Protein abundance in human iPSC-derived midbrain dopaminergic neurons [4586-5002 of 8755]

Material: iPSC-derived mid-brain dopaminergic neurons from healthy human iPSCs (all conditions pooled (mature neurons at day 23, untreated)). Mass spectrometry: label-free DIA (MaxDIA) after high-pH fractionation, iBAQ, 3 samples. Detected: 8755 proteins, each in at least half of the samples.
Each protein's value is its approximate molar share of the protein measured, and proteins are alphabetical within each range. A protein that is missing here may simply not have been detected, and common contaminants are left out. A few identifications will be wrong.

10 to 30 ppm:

| symbol | protein id | description |
| --- | --- | --- |
| ACAP3 | Q96P50 | Arf-GAP with coiled-coil, ANK repeat and PH domain-containing protein 3 |
| ADA | P00813 | Adenosine deaminase |
| ADI1 | Q9BV57 | Acireductone dioxygenase |
| ADRA2A | P08913 | Alpha-2A adrenergic receptor |
| AGTPBP1 | Q9UPW5 | Cytosolic carboxypeptidase 1 |
| AHNAK | Q09666 | Neuroblast differentiation-associated protein AHNAK |
| AIF1L | Q9BQI0 | Allograft inflammatory factor 1-like |
| AKAP13 | Q12802 | A-kinase anchor protein 13 |
| AKT1S1 | Q96B36 | Proline-rich AKT1 substrate 1 |
| ALDH1L2 | Q3SY69 | Mitochondrial 10-formyltetrahydrofolate dehydrogenase |
| ALKBH3 | Q96Q83 | Alpha-ketoglutarate-dependent dioxygenase alkB homolog 3 |
| AMDHD2 | Q9Y303 | N-acetylglucosamine-6-phosphate deacetylase |
| ANKRD28 | O15084 | Serine/threonine-protein phosphatase 6 regulatory ankyrin repeat subunit A |
| ANKRD44 | Q8N8A2 | Serine/threonine-protein phosphatase 6 regulatory ankyrin repeat subunit B |
| ANKRD49 | Q8WVL7 | Ankyrin repeat domain-containing protein 49 |
| ANKZF1 | Q9H8Y5 | tRNA endonuclease ANKZF1 |
| ANO6 | Q4KMQ2 | Anoctamin-6 |
| ARHGAP21 | Q5T5U3 | Rho GTPase-activating protein 21 |
| ARHGAP33 | O14559 | Rho GTPase-activating protein 33 |
| ARHGAP39 | Q9C0H5 | Rho GTPase-activating protein 39 |
| ARHGAP5 | Q13017 | Rho GTPase-activating protein 5 |
| ARL15 | Q9NXU5 | ADP-ribosylation factor-like protein 15 |
| ARRB2 | P32121 | Beta-arrestin-2 |
| ASTN1 | O14525 | Astrotactin-1 |
| ATE1 | O95260 | Arginyl-tRNA--protein transferase 1 |
| ATF7IP | Q6VMQ6 | Activating transcription factor 7-interacting protein 1 |
| ATRN | O75882 | Attractin |
| BAK1 | Q16611 | Bcl-2 homologous antagonist/killer |
| BAZ2A | Q9UIF9 | Bromodomain adjacent to zinc finger domain protein 2A |
| BBOX1 | O75936 | Gamma-butyrobetaine dioxygenase |
| BBS1 | Q8NFJ9 | BBSome complex member BBS1 |
| BBS2 | Q9BXC9 | BBSome complex member BBS2 |
| BCAR1 | P56945 | Breast cancer anti-estrogen resistance protein 1 |
| BCL9 | O00512 | B-cell CLL/lymphoma 9 protein |
| BDH1 | Q02338 | D-beta-hydroxybutyrate dehydrogenase, mitochondrial |
| BEND5 | Q7L4P6 | BEN domain-containing protein 5 |
| BIRC6 | A0A8V8TR92 | Dual E2 ubiquitin-conjugating enzyme/E3 ubiquitin-protein ligase BIRC6 |
| BLOC1S2 | Q6QNY1 | Biogenesis of lysosome-related organelles complex 1 subunit 2 |
| BNIP3L | O60238 | BCL2/adenovirus E1B 19 kDa protein-interacting protein 3-like |
| BRAF | H7C560 | non-specific serine/threonine protein kinase |
| BRAP | Q7Z569 | BRCA1-associated protein |
| BSDC1 | Q9NW68 | BSD domain-containing protein 1 |
| BTBD2 | Q9BX70 | BTB/POZ domain-containing protein 2 |
| C2orf49 | Q9BVC5 | Ashwin |
| C5orf22 | Q49AR2 | UPF0489 protein C5orf22 |
| C7orf25 | Q9BPX7 | UPF0415 protein C7orf25 |
| C9orf72 | Q96LT7 | Guanine nucleotide exchange factor C9orf72 |
| CAMKK2 | Q96RR4 | Calcium/calmodulin-dependent protein kinase kinase 2 |
| CAPG | P40121 | Macrophage-capping protein |
| CARMIL3 | Q8ND23 | Capping protein, Arp2/3 and myosin-I linker protein 3 |
| CCDC77 | Q9BR77 | Coiled-coil domain-containing protein 77 |
| CCDC92 | Q53HC0 | Coiled-coil domain-containing protein 92 |
| CCM2 | Q9BSQ5 | Cerebral cavernous malformations 2 protein |
| CCP110 | O43303 | Centriolar coiled-coil protein of 110 kDa |
| CD320 | Q9NPF0 | CD320 antigen |
| CDC42BPA | Q5VT25 | Serine/threonine-protein kinase MRCK alpha |
| CDH7 | Q9ULB5 | Cadherin-7 |
| CDYL2 | Q8N8U2 | Chromodomain Y-like protein 2 |
| CEBPZ | Q03701 | CCAAT/enhancer-binding protein zeta |
| CELSR2 | Q9HCU4 | Cadherin EGF LAG seven-pass G-type receptor 2 |
| CHD7 | Q9P2D1 | Chromodomain-helicase-DNA-binding protein 7 |
| CHGA | P10645 | Chromogranin-A |
| CHST10 | O43529 | Carbohydrate sulfotransferase 10 |
| CLEC16A | Q2KHT3 | Protein CLEC16A |
| CLVS2 | Q5SYC1 | Clavesin-2 |
| CNOT7 | Q9UIV1 | CCR4-NOT transcription complex subunit 7 |
| COL19A1 | Q14993 | Collagen alpha-1(XIX) chain |
| COMMD4 | Q9H0A8 | COMM domain-containing protein 4 |
| COQ8A | Q8NI60 | Atypical kinase COQ8A, mitochondrial |
| CRELD1 | Q96HD1 | Protein disulfide isomerase CRELD1 |
| CRNKL1 | Q9BZJ0 | Crooked neck-like protein 1 |
| CTSH | P09668 | Pro-cathepsin H |
| DBR1 | Q9UK59 | Lariat debranching enzyme |
| DCAF1 | Q9Y4B6 | DDB1- and CUL4-associated factor 1 |
| DCAF11 | Q8TEB1 | DDB1- and CUL4-associated factor 11 |
| DCAF5 | Q96JK2 | DDB1- and CUL4-associated factor 5 |
| DCAF8 | Q5TAQ9 | DDB1- and CUL4-associated factor 8 |
| DCP1B | Q8IZD4 | mRNA-decapping enzyme 1B |
| DCPS | Q96C86 | m7GpppX diphosphatase |
| DCUN1D3 | Q8IWE4 | DCN1-like protein 3 |
| DDHD1 | Q8NEL9 | Phospholipase DDHD1 |
| DDX20 | Q9UHI6 | Probable ATP-dependent RNA helicase DDX20 |
| DESI1 | Q6ICB0 | Desumoylating isopeptidase 1 |
| DGCR6 | Q14129 | Protein DGCR6 |
| DGLUCY | Q7Z3D6 | D-glutamate cyclase, mitochondrial |
| DHODH | Q02127 | Dihydroorotate dehydrogenase (quinone), mitochondrial |
| DHTKD1 | Q96HY7 | 2-oxoadipate dehydrogenase complex component E1 |
| DICER1 | Q9UPY3 | Endoribonuclease Dicer |
| DLK1 | P80370 | Protein delta homolog 1 |
| DNAJB12 | Q9NXW2 | DnaJ homolog subfamily B member 12 |
| DNALI1 | O14645 | Axonemal dynein light intermediate polypeptide 1 |
| DNTTIP2 | Q5QJE6 | Deoxynucleotidyltransferase terminal-interacting protein 2 |
| E9PSI1 | E9PSI1 | Transmembrane 9 superfamily member |
| EDEM3 | Q9BZQ6 | ER degradation-enhancing alpha-mannosidase-like protein 3 |
| EFR3B | Q9Y2G0 | Protein EFR3 homolog B |
| EGFR | P00533 | Epidermal growth factor receptor |
| ELMO1 | Q92556 | Engulfment and cell motility protein 1 |
| ELOVL4 | Q9GZR5 | Very long chain fatty acid elongase 4 |
| ELP6 | Q0PNE2 | Elongator complex protein 6 |
| ENC1 | O14682 | Ectoderm-neural cortex protein 1 |
| ENDOD1 | O94919 | Endonuclease domain-containing 1 protein |
| ENTPD5 | O75356 | Nucleoside diphosphate phosphatase ENTPD5 |
| ERBIN | Q96RT1 | Erbin |
| ERC2 | O15083 | ERC protein 2 |
| ERCC3 | P19447 | General transcription and DNA repair factor IIH helicase/translocase subunit XPB |
| ESRRG | P62508 | Estrogen-related receptor gamma |
| F11R | Q9Y624 | Junctional adhesion molecule A |
| FAAH | O00519 | Fatty-acid amide hydrolase 1 |
| FAF2 | Q96CS3 | FAS-associated factor 2 |
| FAM20B | O75063 | Glycosaminoglycan xylosylkinase |
| FAM3A | P98173 | Protein FAM3A |
| FAM98A | A0A8I5QKV5 | Family with sequence similarity 98 member A |
| FASTKD2 | Q9NYY8 | FAST kinase domain-containing protein 2, mitochondrial |
| FBXL19 | Q6PCT2 | F-box/LRR-repeat protein 19 |
| FBXO30 | Q8TB52 | F-box only protein 30 |
| FEZ1 | Q99689 | Fasciculation and elongation protein zeta-1 |
| FIG4 | Q92562 | Polyphosphoinositide phosphatase |
| FLCN | Q8NFG4 | Folliculin |
| FLVCR1 | Q9Y5Y0 | Choline/ethanolamine transporter FLVCR1 |
| FOXO3B | A0A2Z4LIS9 | Forkhead box protein O3B |
| FRY | Q5TBA9 | Protein furry homolog |
| FTH1 | P02794 | Ferritin heavy chain |
| GABBR1 | Q9UBS5 | Gamma-aminobutyric acid type B receptor subunit 1 |
| GFAP | P14136 | Glial fibrillary acidic protein |
| GHDC | Q8N2G8 | GH3 domain-containing protein |
| GID8 | Q9NWU2 | Glucose-induced degradation protein 8 homolog |
| GNPAT | O15228 | Dihydroxyacetone phosphate acyltransferase |
| GOSR2 | O14653 | Golgi SNAP receptor complex member 2 |
| GPCPD1 | Q9NPB8 | Glycerophosphocholine phosphodiesterase GPCPD1 |
| GPR89A/GPR89B | B7ZAQ6 | Golgi pH regulator A |
| GSTT1 | P30711 | Glutathione S-transferase theta-1 |
| GTF2H5 | Q6ZYL4 | General transcription factor IIH subunit 5 |
| GTF3C2 | Q8WUA4 | General transcription factor 3C polypeptide 2 |
| GUCY1A2 | P33402 | Guanylate cyclase soluble subunit alpha-2 |
| HDHD3 | Q9BSH5 | Haloacid dehalogenase-like hydrolase domain-containing protein 3 |
| HEATR1 | Q9H583 | HEAT repeat-containing protein 1 |
| HEATR3 | Q7Z4Q2 | HEAT repeat-containing protein 3 |
| HECTD3 | Q5T447 | E3 ubiquitin-protein ligase HECTD3 |
| HMGN4 | O00479 | High mobility group nucleosome-binding domain-containing protein 4 |
| HMGN5 | P82970 | High mobility group nucleosome-binding domain-containing protein 5 |
| HS3ST3B1/HS3ST3A1/HS3ST6 | Q9Y662 | Heparan sulfate glucosamine 3-O-sulfotransferase 3B1 |
| HSPBAP1 | Q96EW2 | HSPB1-associated protein 1 |
| IFIT5 | Q13325 | Interferon-induced protein with tetratricopeptide repeats 5 |
| IFT22 | Q9H7X7 | Intraflagellar transport protein 22 homolog |
| ING1 | Q9UK53 | Inhibitor of growth protein 1 |
| INO80E | Q8NBZ0 | INO80 complex subunit E |
| INTS10 | Q9NVR2 | Integrator complex subunit 10 |
| INTS11 | Q5TA45 | Integrator complex subunit 11 |
| INTS12 | Q96CB8 | Integrator complex subunit 12 |
| ISCA1 | Q9BUE6 | Iron-sulfur cluster assembly 1 homolog, mitochondrial |
| ITCH | Q96J02 | E3 ubiquitin-protein ligase Itchy homolog |
| ITPK1 | Q13572 | Inositol-tetrakisphosphate 1-kinase |
| KALRN | O60229 | Kalirin |
| KBTBD4 | Q9NVX7 | Kelch repeat and BTB domain-containing protein 4 |
| KCNQ2 | O43526 | Potassium voltage-gated channel subfamily KQT member 2 |
| KDM3B | Q7LBC6 | Lysine-specific demethylase 3B |
| KDM4B | O94953 | Lysine-specific demethylase 4B |
| KIAA2013 | Q8IYS2 | Uncharacterized protein KIAA2013 |
| KIFBP | Q96EK5 | KIF-binding protein |
| KLHL3 | Q9UH77 | Kelch-like protein 3 |
| KPNA5 | O15131 | Importin subunit alpha-6 |
| KYAT1 | Q16773 | Kynurenine--oxoglutarate transaminase 1 |
| LAMC1 | P11047 | Laminin subunit gamma-1 |
| LDAH | Q9H6V9 | Lipid droplet-associated hydrolase |
| LDLR | P01130 | Low-density lipoprotein receptor |
| LIMS1 | P48059 | LIM and senescent cell antigen-like-containing domain protein 1 |
| LMX1B/LMX1A | O60663 | LIM homeobox transcription factor 1-beta |
| LPCAT2 | Q7L5N7 | Lysophosphatidylcholine acyltransferase 2 |
| LRP8 | Q14114 | Low-density lipoprotein receptor-related protein 8 |
| LRRTM4 | Q86VH4 | Leucine-rich repeat transmembrane neuronal protein 4 |
| LRWD1 | Q9UFC0 | Leucine-rich repeat and WD repeat-containing protein 1 |
| LSG1 | Q9H089 | Large subunit GTPase 1 homolog |
| LZTS1 | Q9Y250 | Leucine zipper putative tumor suppressor 1 |
| MAGI2 | Q86UL8 | Membrane-associated guanylate kinase, WW and PDZ domain-containing protein 2 |
| MAN1B1 | Q9UKM7 | Endoplasmic reticulum mannosyl-oligosaccharide 1,2-alpha-mannosidase |
| MAP9 | Q49MG5 | Microtubule-associated protein 9 |
| MAPDA | Q6DHV7 | N6-Methyl-AMP deaminase |
| MAPK9 | P45984 | Mitogen-activated protein kinase 9 |
| MARS2 | Q96GW9 | Methionine--tRNA ligase, mitochondrial |
| MBTPS2 | O43462 | Membrane-bound transcription factor site-2 protease |
| MCAM | P43121 | Cell surface glycoprotein MUC18 |
| MCF2L | O15068 | Guanine nucleotide exchange factor DBS |
| MCM6 | Q14566 | DNA replication licensing factor MCM6 |
| MCTS2 | A0A3B3IRV3 | Malignant T-cell-amplified sequence 2 |
| MED14 | O60244 | Mediator of RNA polymerase II transcription subunit 14 |
| MED27 | Q6P2C8 | Mediator of RNA polymerase II transcription subunit 27 |
| METTL13 | Q8N6R0 | eEF1A lysine and N-terminal methyltransferase |
| MEX3B | Q6ZN04 | RNA-binding protein MEX3B |
| MFF | Q9GZY8 | Mitochondrial fission factor |
| MGME1 | Q9BQP7 | Mitochondrial genome maintenance exonuclease 1 |
| MICALL1 | Q8N3F8 | MICAL-like protein 1 |
| MIPEP | Q99797 | Mitochondrial intermediate peptidase |
| MLH1 | P40692 | DNA mismatch repair protein Mlh1 |
| MMP24 | Q9Y5R2 | Matrix metalloproteinase-24 |
| MMP9 | P14780 | Matrix metalloproteinase-9 |
| MORC2 | Q9Y6X9 | ATPase MORC2 |
| MPRIP | A0A494BZV2 | Myosin phosphatase Rho-interacting protein |
| MRPS11 | P82912 | Small ribosomal subunit protein uS11m |
| MSANTD2 | Q6P1R3 | Myb/SANT-like DNA-binding domain-containing protein 2 |
| MSL1 | Q68DK7 | Male-specific lethal 1 homolog |
| MTG1 | Q9BT17 | Mitochondrial ribosome-associated GTPase 1 |
| MTMR8 | Q96EF0 | Phosphatidylinositol-3,5-bisphosphate 3-phosphatase MTMR8 |
| MTOR | P42345 | Serine/threonine-protein kinase mTOR |
| MTSS2 | Q765P7 | Protein MTSS 2 |
| MUC5AC | P98088 | Mucin-5AC |
| MVP | Q14764 | Major vault protein |
| MYO1D | O94832 | Unconventional myosin-Id |
| MYO9B | Q13459 | Unconventional myosin-IXb |
| NDC1 | Q9BTX1 | Nucleoporin NDC1 |
| NDEL1 | Q9GZM8 | Nuclear distribution protein nudE-like 1 |
| NDUFAF1 | Q9Y375 | Complex I intermediate-associated protein 30, mitochondrial |
| NDUFAF7 | Q7L592 | Protein arginine methyltransferase NDUFAF7, mitochondrial |
| NDUFAF8 | A1L188 | NADH dehydrogenase [ubiquinone] 1 alpha subcomplex assembly factor 8 |
| NECTIN1 | Q15223 | Nectin-1 |
| NGRN | Q9NPE2 | Neugrin |
| NKAIN1 | Q4KMZ8 | Sodium/potassium-transporting ATPase subunit beta-1-interacting protein 1 |
| NOP9 | Q86U38 | Nucleolar protein 9 |
| NOSIP | Q9Y314 | Nitric oxide synthase-interacting protein |
| NSD2 | O96028 | Histone-lysine N-methyltransferase NSD2 |
| NT5C3B | Q969T7 | 7-methylguanosine phosphate-specific 5'-nucleotidase |
| NUDT14 | O95848 | Uridine diphosphate glucose pyrophosphatase NUDT14 |
| NUP188 | Q5SRE5 | Nucleoporin NUP188 |
| NUP85 | Q9BW27 | Nuclear pore complex protein Nup85 |
| OBI1 | Q5W0B1 | ORC ubiquitin ligase 1 |
| OLIG1 | Q8TAK6 | Oligodendrocyte transcription factor 1 |
| OPLAH | O14841 | 5-oxoprolinase |
| ORC5 | O43913 | Origin recognition complex subunit 5 |
| OSBPL5 | Q9H0X9 | Oxysterol-binding protein-related protein 5 |
| OSBPL6 | Q9BZF3 | Oxysterol-binding protein-related protein 6 |
| P3H1 | Q32P28 | Prolyl 3-hydroxylase 1 |
| PARL | Q9H300 | Presenilin-associated rhomboid-like protein, mitochondrial |
| PARP2 | Q9UGN5 | Poly [ADP-ribose] polymerase 2 |
| PATL1 | Q86TB9 | Protein PAT1 homolog 1 |
| PCDH1 | Q08174 | Protocadherin-1 |
| PCDH10 | Q9P2E7 | Protocadherin-10 |
| PCIF1 | Q9H4Z3 | mRNA (2'-O-methyladenosine-N(6)-)-methyltransferase |
| PDCD11 | Q14690 | Protein RRP5 homolog |
| PDE2A | O00408 | cGMP-dependent 3',5'-cyclic phosphodiesterase |
| PDLIM5 | Q96HC4 | PDZ and LIM domain protein 5 |
| PDZD8 | Q8NEN9 | PDZ domain-containing protein 8 |
| PEG10 | Q86TG7 | Retrotransposon-derived protein PEG10 |
| PEX16 | Q9Y5Y5 | Peroxisomal membrane protein PEX16 |
| PHACTR1 | Q9C0D0 | Phosphatase and actin regulator 1 |
| PHAF1 | Q9BSU1 | Phagosome assembly factor 1 |
| PHF21A | Q96BD5 | PHD finger protein 21A |
| PHKG2 | P15735 | Phosphorylase b kinase gamma catalytic chain, liver/testis isoform |
| PHYKPL | Q8IUZ5 | 5-phosphohydroxy-L-lysine phospho-lyase |
| PI4KB | Q9UBF8 | Phosphatidylinositol 4-kinase beta |
| PIAS2 | O75928 | E3 SUMO-protein ligase PIAS2 |
| PIP4K2A | P48426 | Phosphatidylinositol 5-phosphate 4-kinase type-2 alpha |
| PIP4K2C | Q8TBX8 | Phosphatidylinositol 5-phosphate 4-kinase type-2 gamma |
| PIR | O00625 | Pirin |
| PKN2 | Q16513 | Serine/threonine-protein kinase N2 |
| PLCXD2 | Q0VAA5 | PI-PLC X domain-containing protein 2 |
| PLEKHA1 | Q9HB21 | Pleckstrin homology domain-containing family A member 1 |
| PLXNC1 | O60486 | Plexin-C1 |
| PML | P29590 | Protein PML |
| PNMA1 | Q8ND90 | Paraneoplastic antigen Ma1 |
| PNMA8C | A0A1B0GUJ8 | Paraneoplastic antigen-like protein 8C |
| POLR1B | Q9H9Y6 | DNA-directed RNA polymerase I subunit RPA2 |
| POLR3B | Q9NW08 | DNA-directed RNA polymerase III subunit RPC2 |
| PPIF | P30405 | Peptidyl-prolyl cis-trans isomerase F, mitochondrial |
| PPP1R37 | O75864 | Protein phosphatase 1 regulatory subunit 37 |
| PPP1R3D | O95685 | Protein phosphatase 1 regulatory subunit 3D |
| PPWD1 | Q96BP3 | Peptidylprolyl isomerase domain and WD repeat-containing protein 1 |
| PRICKLE2 | Q7Z3G6 | Prickle-like protein 2 |
| PRKCI | P41743 | Protein kinase C iota type |
| PRKCQ | Q04759 | Protein kinase C theta type |
| PRPF40B | Q6NWY9 | Pre-mRNA-processing factor 40 homolog B |
| PRR14L | Q5THK1 | Protein PRR14L |
| PSD3 | Q9NYI0 | PH and SEC7 domain-containing protein 3 |
| PTPRD | P23468 | Receptor-type tyrosine-protein phosphatase delta |
| PUS7 | Q96PZ0 | Pseudouridylate synthase 7 homolog |
| QRSL1 | Q9H0R6 | Glutamyl-tRNA(Gln) amidotransferase subunit A, mitochondrial |
| RAB11FIP2 | Q7L804 | Rab11 family-interacting protein 2 |
| RAB13 | P51153 | Ras-related protein Rab-13 |
| RAB39A | Q14964 | Ras-related protein Rab-39A |
| RAB6C | Q9H0N0 | Ras-related protein Rab-6C |
| RABAC1 | Q9UI14 | Prenylated Rab acceptor protein 1 |
| RAI1 | Q7Z5J4 | Retinoic acid-induced protein 1 |
| RALBP1 | Q15311 | RalA-binding protein 1 |
| RAP1B/RAP1BL | P61224 | Ras-related protein Rap-1b |
| RAP2B | P61225 | Ras-related protein Rap-2b |
| RAPH1 | Q70E73 | Ras-associated and pleckstrin homology domains-containing protein 1 |
| RBM34 | P42696 | RNA-binding protein 34 |
| REEP4 | Q9H6H4 | Receptor expression-enhancing protein 4 |
| RELA | Q04206 | Transcription factor p65 |
| RFX1 | P22670 | MHC class II regulatory factor RFX1 |
| RGS20 | O76081 | Regulator of G-protein signaling 20 |
| RGS7 | P49802 | Regulator of G-protein signaling 7 |
| RHOC | P08134 | Rho-related GTP-binding protein RhoC |
| RHOT2 | Q8IXI1 | Mitochondrial Rho GTPase 2 |
| RIC8B | Q9NVN3 | Chaperone Ric-8B |
| RIMS2 | Q9UQ26 | Regulating synaptic membrane exocytosis protein 2 |
| RING1 | Q06587 | E3 ubiquitin-protein ligase RING1 |
| RNASEH1 | O60930 | Ribonuclease H1 |
| RNF114 | Q9Y508 | E3 ubiquitin-protein ligase RNF114 |
| RNF170 | Q96K19 | E3 ubiquitin-protein ligase RNF170 |
| RPF2 | Q9H7B2 | Ribosome production factor 2 homolog |
| RPS6KA2 | Q15349 | Ribosomal protein S6 kinase alpha-2 |
| SDAD1 | Q9NVU7 | Protein SDA1 homolog |
| SDHAF2 | Q9NX18 | Succinate dehydrogenase assembly factor 2, mitochondrial |
| SDHC | Q99643 | Succinate dehydrogenase cytochrome b560 subunit, mitochondrial |
| SEMA6D | Q8NFY4 | Semaphorin-6D |
| SEPTIN10 | Q9P0V9 | Septin-10 |
| SETD2 | Q9BYW2 | Histone-lysine N-methyltransferase SETD2 |
| SIAH1 | Q8IUQ4 | E3 ubiquitin-protein ligase SIAH1 |
| SIL1 | Q9H173 | Nucleotide exchange factor SIL1 |
| SLC12A7 | Q9Y666 | Solute carrier family 12 member 7 |
| SLC18A3 | Q16572 | Vesicular acetylcholine transporter |
| SLC1A2 | P43004 | Excitatory amino acid transporter 2 |
| SLC25A16 | P16260 | Solute carrier family 25 member 16 |
| SLC25A17 | O43808 | Peroxisomal membrane protein PMP34 |
| SLC2A13 | Q96QE2 | Proton myo-inositol cotransporter |
| SLC35B2 | Q8TB61 | Adenosine 3'-phospho 5'-phosphosulfate transporter 1 |
| SLC35B3 | Q9H1N7 | Adenosine 3'-phospho 5'-phosphosulfate transporter 2 |
| SLC39A6 | Q13433 | Zinc transporter ZIP6 |
| SLC41A3 | Q96GZ6 | Solute carrier family 41 member 3 |
| SLC7A5 | Q01650 | Large neutral amino acids transporter small subunit 1 |
| SMARCC1 | Q92922 | SWI/SNF complex subunit SMARCC1 |
| SMYD3 | Q9H7B4 | Histone-lysine N-methyltransferase SMYD3 |
| SNTB2 | Q13425 | Beta-2-syntrophin |
| SNX24 | Q9Y343 | Sorting nexin-24 |
| SNX5 | Q9Y5X3 | Sorting nexin-5 |
| SORBS2 | O94875 | Sorbin and SH3 domain-containing protein 2 |
| SORCS3 | Q9UPU3 | VPS10 domain-containing receptor SorCS3 |
| SPIN2B/SPIN2A | Q9BPZ2 | Spindlin-2B |
| SPIRE1 | Q08AE8 | Protein spire homolog 1 |
| SPOCK1 | Q08629 | Testican-1 |
| SPOUT1 | Q5T280 | 28S rRNA (uridine-N(3))-methyltransferase |
| SPRED3 | Q2MJR0 | Sprouty-related, EVH1 domain-containing protein 3 |
| SPRYD7 | Q5W111 | SPRY domain-containing protein 7 |
| SREBF2 | Q12772 | Sterol regulatory element-binding protein 2 |
| SRXN1 | Q9BYN0 | Sulfiredoxin-1 |
| STK11IP | Q8N1F8 | Serine/threonine-protein kinase 11-interacting protein |
| STS | P08842 | Steryl-sulfatase |
| SUN1 | O94901 | SUN domain-containing protein 1 |
| SYNGAP1 | Q96PV0 | Ras/Rap GTPase-activating protein SynGAP |
| SYNGR2 | O43760 | Synaptogyrin-2 |
| SYPL1 | Q16563 | Synaptophysin-like protein 1 |
| SYT17 | Q9BSW7 | Synaptotagmin-17 |
| SYT5 | O00445 | Synaptotagmin-5 |
| SZRD1 | Q7Z422 | SUZ RNA-binding domain-containing |
| TAF6L | Q9Y6J9 | TAF6-like RNA polymerase II p300/CBP-associated factor-associated factor 65 kDa subunit 6L |
| TBC1D22A | Q8WUA7 | TBC1 domain family member 22A |
| TBP | P20226 | TATA-box-binding protein |
| TCEAL7 | Q9BRU2 | Transcription elongation factor A protein-like 7 |
| TECPR1 | Q7Z6L1 | Tectonin beta-propeller repeat-containing protein 1 |
| TECPR2 | O15040 | Tectonin beta-propeller repeat-containing protein 2 |
| THOC5 | Q13769 | THO complex subunit 5 |
| TJP1 | Q07157 | Tight junction protein 1 |
| TM9SF2 | Q99805 | Transmembrane 9 superfamily member 2 |
| TMED4 | Q7Z7H5 | Transmembrane emp24 domain-containing protein 4 |
| TMEM132A | Q24JP5 | Transmembrane protein 132A |
| TMEM245 | Q9H330 | Transmembrane protein 245 |
| TMEM276 | P0DTL5 | Transmembrane protein 276 |
| TMEM53 | Q6P2H8 | Transmembrane protein 53 |
| TMLHE | Q9NVH6 | Trimethyllysine dioxygenase, mitochondrial |
| TMTC3 | Q6ZXV5 | Protein O-mannosyl-transferase TMTC3 |
| TNPO3 | Q9Y5L0 | Transportin-3 |
| TOM1 | O60784 | Target of Myb1 membrane trafficking protein |
| TOMM40L | Q969M1 | Mitochondrial import receptor subunit TOM40B |
| TOR1AIP2 | Q8NFQ8 | Torsin-1A-interacting protein 2 |
| TOR3A | Q9H497 | Torsin-3A |
| TPRG1L | Q5T0D9 | Tumor protein p63-regulated gene 1-like protein |
| TRAF7 | Q6Q0C0 | E3 ubiquitin-protein ligase TRAF7 |
| TRIM21 | P19474 | E3 ubiquitin-protein ligase TRIM21 |
| TRIM34/TRIM6 | Q9BYJ4 | E3 ubiquitin-protein ligase TRIM34 |
| TRIM46 | Q7Z4K8 | Tripartite motif-containing protein 46 |
| TRIM71 | Q2Q1W2 | E3 ubiquitin-protein ligase TRIM71 |
| TRIP12 | Q14669 | E3 ubiquitin-protein ligase TRIP12 |
| TRIT1 | Q9H3H1 | tRNA dimethylallyltransferase |
| TRMT1L | Q7Z2T5 | tRNA (guanine(27)-N(2))-dimethyltransferase |
| TTC7B | Q86TV6 | Tetratricopeptide repeat protein 7B |
| TTLL12 | Q14166 | Tubulin--tyrosine ligase-like protein 12 |
| TTPAL | Q9BTX7 | Alpha-tocopherol transfer protein-like |
| TUBB8 | Q3ZCM7 | Tubulin beta-8 chain |
| TXNL4B | Q9NX01 | Thioredoxin-like protein 4B |
| TYW5 | A2RUC4 | tRNA wybutosine-synthesizing protein 5 |
| UBAC1 | Q9BSL1 | Ubiquitin-associated domain-containing protein 1 |
| UBAP2 | Q5T6F2 | Ubiquitin-associated protein 2 |
| UBE2F | Q969M7 | NEDD8-conjugating enzyme UBE2F |
| UBE2J2 | Q8N2K1 | Ubiquitin-conjugating enzyme E2 J2 |
| UGT2A2/UGT2A1 | P0DTE5 | UDP-glucuronosyltransferase 2A2 |
| UNG | P13051 | Uracil-DNA glycosylase |
| UPF2 | Q9HAU5 | Regulator of nonsense transcripts 2 |
| USP35 | Q9P2H5 | Ubiquitin carboxyl-terminal hydrolase 35 |
| UTP18 | Q9Y5J1 | U3 small nucleolar RNA-associated protein 18 homolog |
| UTP4 | H3BSH7 | U3 small nucleolar RNA-associated protein 4 homolog |
| UXT | Q9UBK9 | Protein UXT |
| VAV2 | P52735 | Guanine nucleotide exchange factor VAV2 |
| VCAN | P13611 | Versican core protein |
| VEZT | F8W8C2 | Vezatin |
| VMA22 | Q96NT0 | Vacuolar ATPase assembly protein VMA22 |
| WASHC4 | Q2M389 | WASH complex subunit 4 |
| WDR33 | Q9C0J8 | pre-mRNA 3' end processing protein WDR33 |
| WDR36 | Q8NI36 | WD repeat-containing protein 36 |
| WDR74 | Q6RFH5 | WD repeat-containing protein 74 |
| WIZ | O95785 | Protein Wiz |
| XAB2 | Q9HCS7 | Pre-mRNA-splicing factor SYF1 |
| XPNPEP3 | Q9NQH7 | Xaa-Pro aminopeptidase 3 |
| YARS2 | Q9Y2Z4 | Tyrosine--tRNA ligase, mitochondrial |
| YOD1 | Q5VVQ6 | Ubiquitin thioesterase OTU1 |
| ZBTB4 | Q9P1Z0 | Zinc finger and BTB domain-containing protein 4 |
| ZC3H14 | Q6PJT7 | Zinc finger CCCH domain-containing protein 14 |
| ZC3H15 | Q8WU90 | Zinc finger CCCH domain-containing protein 15 |
| ZC3H18 | Q86VM9 | Zinc finger CCCH domain-containing protein 18 |
| ZC3H7B | Q9UGR2 | Zinc finger CCCH domain-containing protein 7B |
| ZDHHC17 | Q8IUH5 | Palmitoyltransferase ZDHHC17 |
| ZFAND5 | O76080 | AN1-type zinc finger protein 5 |
| ZFYVE1 | Q9HBF4 | Zinc finger FYVE domain-containing protein 1 |
| ZMYM2 | Q9UBW7 | Zinc finger MYM-type protein 2 |
| ZNF627 | Q7L945 | Zinc finger protein 627 |
| ZNHIT6 | Q9NWK9 | Box C/D snoRNA protein 1 |
| ZNRF2 | Q8NHG8 | E3 ubiquitin-protein ligase ZNRF2 |
| ZSWIM9 | Q86XI8 | Uncharacterized protein ZSWIM9 |
| ZZEF1 | O43149 | Zinc finger ZZ-type and EF-hand domain-containing protein 1 |